## Mouse 4-cell embryos compared with late 2-cell embryos: whole-embryo proteome

Whole mouse embryos at the late two-cell and four-cell stages were profiled by ultrasensitive label-free proteomics. This interval follows major zygotic genome activation, which in the mouse takes place at the two-cell stage. It includes one round of cleavage division without growth of the embryo.

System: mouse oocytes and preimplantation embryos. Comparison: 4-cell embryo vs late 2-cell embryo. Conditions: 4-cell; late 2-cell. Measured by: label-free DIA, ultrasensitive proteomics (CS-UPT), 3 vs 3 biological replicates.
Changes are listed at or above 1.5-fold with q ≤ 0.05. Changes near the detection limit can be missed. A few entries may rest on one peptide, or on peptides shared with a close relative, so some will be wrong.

Of 4997 proteins tested, 11 were higher and 7 lower in “4-cell” than in “late 2-cell”.

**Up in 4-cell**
gene name	description	factor	consistent replicates
Ak6	Adenylate kinase isoenzyme 6	6x	3/3
H1-2	Histone H1.2	3.7x	3/3
Pdxk	Pyridoxal kinase	2.3x	3/3
Fbxo15	F-box only protein 15	2.3x	3/3
Psat1	Phosphoserine aminotransferase	2.3x	3/3
Alpg	Alkaline phosphatase, germ cell type	2.2x	3/3
Irgq	Immunity-related GTPase family Q protein	2.2x	3/3
Wsb1	WD repeat and SOCS box-containing protein 1	1.9x	3/3
Prps1	Ribose-phosphate pyrophosphokinase 1	1.9x	3/3
Polr1c	DNA-directed RNA polymerases I and III subunit RPAC1	1.8x	3/3
Set	Protein SET	1.8x	3/3

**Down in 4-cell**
gene	name	factor	consistent replicates
Ccna2	Cyclin-A2	4.1x	3/3
Ccnb1	G2/mitotic-specific cyclin-B1	3.4x	3/3
Slbp	Histone RNA hairpin-binding protein	2.9x	3/3
Ybx2	Y-box-binding protein 2	2x	3/3
Trim32	E3 ubiquitin-protein ligase TRIM32	1.8x	3/3
Fmnl3	Formin-like protein 3	1.7x	3/3
Bmp15	Bone morphogenetic protein 15	1.7x	3/3

Cyclin A2 and cyclin B1 were lower in four-cell embryos, which may partly reflect the cell-cycle phase at which embryos were collected rather than a change between stages. Oocyte-derived factors such as Ybx2 and Bmp15 continued to decline.